## Wdr48 (WD repeat-containing protein 48) in Rattus norvegicus

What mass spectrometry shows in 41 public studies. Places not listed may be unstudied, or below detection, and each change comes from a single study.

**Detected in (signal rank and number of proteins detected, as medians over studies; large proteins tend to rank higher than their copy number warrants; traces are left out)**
  nucleus accumbens [no. 1700 of 5900 (2 studies, 1300 to 2000)]
  primitive heart tube [no. 1800 of 7100 (1 study)]
  medial prefrontal cortex [no. 1500 of 4500 (1 study)]
  heart primordium [no. 2000 of 7200 (1 study)]
  cerebellum molecular layer [no. 1800 of 5100 (1 study)]
  glomerulus [no. 2000 of 6200 (1 study)]
  frontal cortex [no. 1900 of 5800 (2 studies, 1900 to 2000)]
  cortical neurons [no. 2000 of 4700 (1 study)]
  hippocampus [no. 2000 of 4800 (7 studies, 1200 to 3000)]
  medial amygdala [no. 2000 of 4500 (1 study)]
  cerebellar white matter [no. 2200 of 4900 (1 study)]
  neocortex [no. 1800 of 3300 (1 study)]
  neurointermediate lobe of pituitary [no. 2700 of 7400 (2 studies, 2500 to 2900)]
  R28 cells [no. 2100 of 4200 (1 study)]
  kidney [no. 2900 of 7300 (3 studies, 1400 to 3300)]
  brain [no. 2200 of 3900 (3 studies, 1300 to 2400)]
  kidney tubules [no. 2700 of 5900 (1 study)]
  lung [no. 3100 of 7600 (2 studies, 2900 to 3300)]
  cerebral cortex [no. 2300 of 3900 (1 study)]
  spinal cord [no. 3000 of 6700 (2 studies, 2400 to 3500)]
  thymus [no. 2300 of 3800 (1 study)]
  bone marrow mesenchymal stromal cells [no. 3300 of 7300 (1 study)]
  INS-1E cells [no. 4000 of 10000 (1 study)]
  cardiomyocytes [no. 2900 of 5500 (1 study)]
  submandibular gland [no. 2800 of 4700 (1 study)]
  trigeminal ganglion [no. 2900 of 4800 (1 study)]
  testis [no. 3200 of 5600 (1 study)]
  left atrium [no. 3200 of 5600 (1 study)]
  left ventricle [no. 3300 of 5400 (1 study)]
  right atrium [no. 3500 of 5700 (1 study)]
  right ventricle [no. 3300 of 5300 (1 study)]
  NR8383 cells [no. 3600 of 6000 (1 study)]
  heart [no. 3800 of 6500 (2 studies, 3300 to 4200)]
  cultured neuronal cells [no. 3800 of 6300 (1 study)]
  INS-1 cells [no. 3500 of 5000 (1 study)]

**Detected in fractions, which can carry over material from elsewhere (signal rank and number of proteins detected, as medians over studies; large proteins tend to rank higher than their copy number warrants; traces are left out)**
  kidney, mitochondria [no. 99 of 810 (1 study)]
  frontal cortex, synaptosomes [no. 1700 of 6700 (1 study)]
  INS-1E cells, nucleus [no. 2600 of 9300 (1 study)]

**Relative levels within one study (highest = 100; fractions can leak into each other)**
  fractions of INS-1E cells: nucleus 100, membranes 78, whole 53, cytoplasm 38

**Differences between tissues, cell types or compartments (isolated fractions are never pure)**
  synaptic vesicle fraction vs synaptosome fraction — Rattus norvegicus brain — 3.8x lower (n=3)
  cytoplasm vs total lysate — Rattus norvegicus INS-1E cells — 1.9x lower (n=3)
  nucleus vs total lysate — Rattus norvegicus INS-1E cells — 1.8x higher (n=3)
  tubules vs glomeruli, after ex vivo perifusion — Rattus norvegicus — 2x lower (n=3)

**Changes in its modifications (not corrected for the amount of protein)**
  S335 phosphorylation (D3Z8C7): thapsigargin vs untreated — differentiated rat L6 myotubes — quantified only in thapsigargin (n=4)